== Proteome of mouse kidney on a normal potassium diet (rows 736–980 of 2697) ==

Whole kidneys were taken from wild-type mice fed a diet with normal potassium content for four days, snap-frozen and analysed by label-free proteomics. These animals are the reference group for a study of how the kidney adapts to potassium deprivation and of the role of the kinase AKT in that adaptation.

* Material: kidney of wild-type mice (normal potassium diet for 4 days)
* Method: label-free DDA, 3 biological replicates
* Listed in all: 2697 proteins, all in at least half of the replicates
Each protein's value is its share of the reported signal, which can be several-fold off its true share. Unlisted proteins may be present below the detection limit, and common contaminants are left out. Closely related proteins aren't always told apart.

Gene,Protein,Amount (%)
Sars1,"Serine--tRNA ligase, cytoplasmic",0.016
Rpl9,Large ribosomal subunit protein uL6,0.016
Rps14,Small ribosomal subunit protein uS11,0.015
Psma1,Proteasome subunit alpha type-1,0.015
Fmo2,Dimethylaniline monooxygenase [N-oxide-forming] 2,0.015
Copb1,Coatomer subunit beta,0.015
Gcat,"2-amino-3-ketobutyrate coenzyme A ligase, mitochondrial",0.015
Aspa,Aspartoacylase,0.015
Rpl14,Large ribosomal subunit protein eL14,0.015
Arpc1b,Actin-related protein 2/3 complex subunit 1B,0.015
Acot9/Acot10,"Acyl-coenzyme A thioesterase 9, mitochondrial",0.015
Arpc1a,Actin-related protein 2/3 complex subunit 1A,0.015
Cops7b,COP9 signalosome complex subunit 7b,0.015
Blvra,Biliverdin reductase A,0.015
Rrbp1,Ribosome-binding protein 1,0.015
Tmt1b,Thiol S-methyltransferase TMT1B,0.015
Ptma,Prothymosin alpha,0.015
Slc47a1,Multidrug and toxin extrusion protein 1,0.015
Slc4a1,Band 3 anion transport protein,0.015
Mgst3,"Glutathione S-transferase 3, mitochondrial",0.015
Tuba1c,Tubulin alpha-1C chain,0.015
Kng1,Kininogen-1,0.015
Sacm1l,Phosphatidylinositol-3-phosphatase SAC1,0.015
Sdhd,"Succinate dehydrogenase [ubiquinone] cytochrome b small subunit, mitochondrial",0.015
Psmd2,26S proteasome non-ATPase regulatory subunit 2,0.015
Arpc2,Actin-related protein 2/3 complex subunit 2,0.015
Comt,Catechol O-methyltransferase,0.015
Krt7,"Keratin, type II cytoskeletal 7",0.015
H3-3a/H3-5,Histone H3.3,0.015
Arpc4,Actin-related protein 2/3 complex subunit 4,0.015
Sec31a,Protein transport protein Sec31A,0.014
Ywhag,14-3-3 protein gamma,0.014
Rps5,Small ribosomal subunit protein uS7,0.014
Hnrnph1,Heterogeneous nuclear ribonucleoprotein H,0.014
Afg3l2,Mitochondrial inner membrane m-AAA protease component AFG3L2,0.014
Rpl10/Rpl10l,Large ribosomal subunit protein uL16,0.014
Arpc3,Actin-related protein 2/3 complex subunit 3,0.014
Gldc,"Glycine dehydrogenase (decarboxylating), mitochondrial",0.014
Eif3a,Eukaryotic translation initiation factor 3 subunit A,0.014
Pitrm1,"Presequence protease, mitochondrial",0.014
Gnb1,Guanine nucleotide-binding protein G(I)/G(S)/G(T) subunit beta-1,0.014
Ptms,Parathymosin,0.014
Dnm2,Dynamin-2,0.014
Vat1,Synaptic vesicle membrane protein VAT-1 homolog,0.014
Gc,Vitamin D-binding protein,0.014
P01864,Ig gamma-2A chain C region secreted form,0.014
Slc25a1,"Tricarboxylate transport protein, mitochondrial",0.014
Serpina1e,Alpha-1-antitrypsin 1-5,0.014
Capzb,F-actin-capping protein subunit beta,0.014
Hebp1,Heme-binding protein 1,0.014
Shmt1,"Serine hydroxymethyltransferase, cytosolic",0.014
Rpl17,Large ribosomal subunit protein uL22,0.014
Psmd11,26S proteasome non-ATPase regulatory subunit 11,0.014
H6pd,GDH/6PGL endoplasmic bifunctional protein,0.014
Col18a1,Collagen alpha-1(XVIII) chain,0.014
Ppif,"Peptidyl-prolyl cis-trans isomerase F, mitochondrial",0.014
Psmd1,26S proteasome non-ATPase regulatory subunit 1,0.014
Ube2n,Ubiquitin-conjugating enzyme E2 N,0.014
Ptges3,Prostaglandin E synthase 3,0.014
Bckdha,"2-oxoisovalerate dehydrogenase subunit alpha, mitochondrial",0.014
Rab1b,Ras-related protein Rab-1B,0.014
Qprt,Nicotinate-nucleotide pyrophosphorylase [carboxylating],0.013
Hnrnpab,Heterogeneous nuclear ribonucleoprotein A/B,0.013
Rpl38,Large ribosomal subunit protein eL38,0.013
Kmo,Kynurenine 3-monooxygenase,0.013
Rpl18a,Large ribosomal subunit protein eL20,0.013
Fkbp4,Peptidyl-prolyl cis-trans isomerase FKBP4,0.013
Hsph1,Heat shock protein 105 kDa,0.013
Prkcsh,Glucosidase 2 subunit beta,0.013
Atp6v0d1,V-type proton ATPase subunit d 1,0.013
Folh1,Glutamate carboxypeptidase 2,0.013
Ap2b1,AP-2 complex subunit beta,0.013
Alad,Delta-aminolevulinic acid dehydratase,0.013
Gsta3,Glutathione S-transferase A3,0.013
Ptgr3,Prostaglandin reductase-3,0.013
Rps10,Small ribosomal subunit protein eS10,0.013
Psmb1,Proteasome subunit beta type-1,0.013
Nadk2,"NAD kinase 2, mitochondrial",0.013
Hyou1,Hypoxia up-regulated protein 1,0.013
Sfn,14-3-3 protein sigma,0.013
Ptgr2,Prostaglandin reductase 2,0.013
Hsd17b8,(3R)-3-hydroxyacyl-CoA dehydrogenase,0.013
Sugct,Succinyl-CoA:glutarate CoA-transferase,0.013
Grpel1,"GrpE protein homolog 1, mitochondrial",0.013
Sri,Sorcin,0.013
Smpdl3a,Cyclic GMP-AMP phosphodiesterase SMPDL3A,0.013
Alpl,"Alkaline phosphatase, tissue-nonspecific isozyme",0.012
Ddx1,ATP-dependent RNA helicase DDX1,0.012
C1qbp,"Complement component 1 Q subcomponent-binding protein, mitochondrial",0.012
Srsf3,Serine/arginine-rich splicing factor 3,0.012
H2az2/H2az1,Histone H2A.V,0.012
Kif5b,Kinesin-1 heavy chain,0.012
Atp5mj,"ATP synthase F(0) complex subunit j, mitochondrial",0.012
Rdh16,Retinol dehydrogenase 16,0.012
Adk,Adenosine kinase,0.012
Slc22a1,Solute carrier family 22 member 1,0.012
Snx3,Sorting nexin-3,0.012
Ace,Angiotensin-converting enzyme,0.012
Psmd3,26S proteasome non-ATPase regulatory subunit 3,0.012
Clta,Clathrin light chain A,0.012
Timm50,Mitochondrial import inner membrane translocase subunit TIM50,0.012
Bckdhb,"2-oxoisovalerate dehydrogenase subunit beta, mitochondrial",0.012
Erlin2,Erlin-2,0.012
Sfxn3,Sideroflexin-3,0.012
Acot4,Peroxisomal succinyl-coenzyme A thioesterase,0.012
Ppp2ca,Serine/threonine-protein phosphatase 2A catalytic subunit alpha isoform,0.012
Tecr,Very-long-chain enoyl-CoA reductase,0.012
Gsta4,Glutathione S-transferase A4,0.012
Txndc17,Thioredoxin domain-containing protein 17,0.012
Ddb1,DNA damage-binding protein 1,0.012
Mat2a,S-adenosylmethionine synthase isoform type-2,0.012
Npepps,Puromycin-sensitive aminopeptidase,0.012
Lrrc59,Leucine-rich repeat-containing protein 59,0.012
Lrba,Lipopolysaccharide-responsive and beige-like anchor protein,0.012
Gdi1,Rab GDP dissociation inhibitor alpha,0.012
Atp11a,Phospholipid-transporting ATPase IH,0.012
Psma5,Proteasome subunit alpha type-5,0.012
Prps2,Ribose-phosphate pyrophosphokinase 2,0.012
Slc12a3,Solute carrier family 12 member 3,0.011
Arl8a,ADP-ribosylation factor-like protein 8A,0.011
Usp5,Ubiquitin carboxyl-terminal hydrolase 5,0.011
Tagln,Transgelin,0.011
Aspdh,Aspartate dehydrogenase domain-containing protein,0.011
Hnrnpa1,Heterogeneous nuclear ribonucleoprotein A1,0.011
Rars1,"Arginine--tRNA ligase, cytoplasmic",0.011
Capza2,F-actin-capping protein subunit alpha-2,0.011
Nqo1,NAD(P)H dehydrogenase [quinone] 1,0.011
Pgls,6-phosphogluconolactonase,0.011
Snx2,Sorting nexin-2,0.011
Ube2l3,Ubiquitin-conjugating enzyme E2 L3,0.011
Cfh,Complement factor H,0.011
Serpina3n,Serine protease inhibitor A3N,0.011
Gnas,Guanine nucleotide-binding protein G(s) subunit alpha isoforms short,0.011
Picalm,Phosphatidylinositol-binding clathrin assembly protein,0.011
Anp32a,Acidic leucine-rich nuclear phosphoprotein 32 family member A,0.011
Aadac,Arylacetamide deacetylase,0.011
Syncrip,Heterogeneous nuclear ribonucleoprotein Q,0.011
Ugt3a1,UDP-glucuronosyltransferase 3A1,0.011
Cbr4,3-oxoacyl-[acyl-carrier-protein] reductase,0.011
Slc22a2,Solute carrier family 22 member 2,0.011
Bcap31,B-cell receptor-associated protein 31,0.011
Capn2,Calpain-2 catalytic subunit,0.011
Rpl22,Large ribosomal subunit protein eL22,0.011
Slirp,"SRA stem-loop-interacting RNA-binding protein, mitochondrial",0.011
Actr1b,Beta-centractin,0.011
Glyctk,Glycerate kinase,0.011
Amt,"Aminomethyltransferase, mitochondrial",0.011
Pa2g4,Proliferation-associated protein 2G4,0.011
Dnaja1,DnaJ homolog subfamily A member 1,0.011
Abhd11,sn-1-specific diacylglycerol lipase ABHD11,0.011
Tmed10,Transmembrane emp24 domain-containing protein 10,0.011
Eif2s3x/Eif2s3y,"Eukaryotic translation initiation factor 2 subunit 3, X-linked",0.011
Cluh,Clustered mitochondria protein homolog,0.011
Ppa1,Inorganic pyrophosphatase,0.011
Lims1,LIM and senescent cell antigen-like-containing domain protein 1,0.011
Epb41,Protein 4.1,0.011
Slc25a42,Mitochondrial coenzyme A transporter SLC25A42,0.011
Psme1,Proteasome activator complex subunit 1,0.011
Rpl35a,Large ribosomal subunit protein eL33,0.011
Acp6,Lysophosphatidic acid phosphatase type 6,0.011
Apoa4,Apolipoprotein A-IV,0.011
Add1,Alpha-adducin,0.011
Tpd52,Tumor protein D52,0.011
Timm44,Mitochondrial import inner membrane translocase subunit TIM44,0.011
Blvrb,Flavin reductase (NADPH),0.011
Psmc2,26S proteasome regulatory subunit 7,0.011
Gimap4,GTPase IMAP family member 4,0.01
Fam151a,Protein FAM151A,0.01
Ywhah,14-3-3 protein eta,0.01
Lman2,Vesicular integral-membrane protein VIP36,0.01
Abce1,ATP-binding cassette sub-family E member 1,0.01
Ddc,Aromatic-L-amino-acid decarboxylase,0.01
Otub1,Ubiquitin thioesterase OTUB1,0.01
Ndufa3,NADH dehydrogenase [ubiquinone] 1 alpha subcomplex subunit 3,0.01
Arhgap1,Rho GTPase-activating protein 1,0.01
Ptges2,Prostaglandin E synthase 2,0.01
Slc22a12,Solute carrier family 22 member 12,0.01
Lpp,Lipoma-preferred partner homolog,0.01
Acsf3,"Malonate--CoA ligase ACSF3, mitochondrial",0.01
G3bp1,Ras GTPase-activating protein-binding protein 1,0.01
Sbf1,Myotubularin-related protein 5,0.01
Snx1,Sorting nexin-1,0.01
Timm13,Mitochondrial import inner membrane translocase subunit Tim13,0.01
Eef1b,Elongation factor 1-beta,0.01
Copg1,Coatomer subunit gamma-1,0.01
Ctsz,Cathepsin Z,0.01
Mtnd5,NADH-ubiquinone oxidoreductase chain 5,0.01
Farsb,Phenylalanine--tRNA ligase beta subunit,0.01
Erp44,Endoplasmic reticulum resident protein 44,0.01
Urod,Uroporphyrinogen decarboxylase,0.01
Ces1c,Carboxylesterase 1C,0.01
Vps29,Vacuolar protein sorting-associated protein 29,0.01
Rpl21,Large ribosomal subunit protein eL21,0.01
Atad3a,ATPase family AAA domain-containing protein 3A,0.0099
Myo7b,Unconventional myosin-VIIb,0.0099
Vapa,Vesicle-associated membrane protein-associated protein A,0.0099
Septin2,Septin-2,0.0099
Fggy,FGGY carbohydrate kinase domain-containing protein,0.0098
Myh11,Myosin-11,0.0098
Gpd1l,Glycerol-3-phosphate dehydrogenase 1-like protein,0.0098
Psma2,Proteasome subunit alpha type-2,0.0097
Gsto1,Glutathione S-transferase omega-1,0.0097
Pmpca,Mitochondrial-processing peptidase subunit alpha,0.0097
Ndufb3,NADH dehydrogenase [ubiquinone] 1 beta subcomplex subunit 3,0.0096
Psma4,Proteasome subunit alpha type-4,0.0096
Arcn1,Coatomer subunit delta,0.0096
Slc25a20,Mitochondrial carnitine/acylcarnitine carrier protein,0.0096
Fth1,Ferritin heavy chain,0.0096
Lin7c,Protein lin-7 homolog C,0.0096
Tomm70,Mitochondrial import receptor subunit TOM70,0.0095
Srsf1,Serine/arginine-rich splicing factor 1,0.0095
Glod4,Glyoxalase domain-containing protein 4,0.0095
Eea1,Early endosome antigen 1,0.0095
Folr1,Folate receptor alpha,0.0094
Mtx1,Metaxin-1,0.0094
Ftl1,Ferritin light chain 1,0.0094
Dnaja3,"DnaJ homolog subfamily A member 3, mitochondrial",0.0094
Scpep1,Retinoid-inducible serine carboxypeptidase,0.0093
P01878,Ig alpha chain C region,0.0093
Hdgf,Hepatoma-derived growth factor,0.0093
Pycr3,Pyrroline-5-carboxylate reductase 3,0.0093
Psmb5,Proteasome subunit beta type-5,0.0093
Glb1,Beta-galactosidase,0.0093
Eif2s1,Eukaryotic translation initiation factor 2 subunit 1,0.0093
Idi1,Isopentenyl-diphosphate Delta-isomerase 1,0.0092
Rpl28,Large ribosomal subunit protein eL28,0.0092
Psmd13,26S proteasome non-ATPase regulatory subunit 13,0.0092
Adsl,Adenylosuccinate lyase,0.0092
Nsf,Vesicle-fusing ATPase,0.0092
Dnm1l,Dynamin-1-like protein,0.0091
Lamp2,Lysosome-associated membrane glycoprotein 2,0.0091
Rps26,Small ribosomal subunit protein eS26,0.0091
Tsfm,"Elongation factor Ts, mitochondrial",0.0091
Naca,Nascent polypeptide-associated complex subunit alpha,0.009
Cnbp,CCHC-type zinc finger nucleic acid binding protein,0.009
Slc6a19,Sodium-dependent neutral amino acid transporter B(0)AT1,0.009
Crocc,Rootletin,0.009
L2hgdh,"L-2-hydroxyglutarate dehydrogenase, mitochondrial",0.009
Ppp1r12c,Protein phosphatase 1 regulatory subunit 12C,0.0089
Pura,Transcriptional activator protein Pur-alpha,0.0088
Sephs2,"Selenide, water dikinase 2",0.0088
Nono,Non-POU domain-containing octamer-binding protein,0.0088
Slc16a7,Monocarboxylate transporter 2,0.0088
H1-5,Histone H1.5,0.0087
Ube2v1,Ubiquitin-conjugating enzyme E2 variant 1,0.0087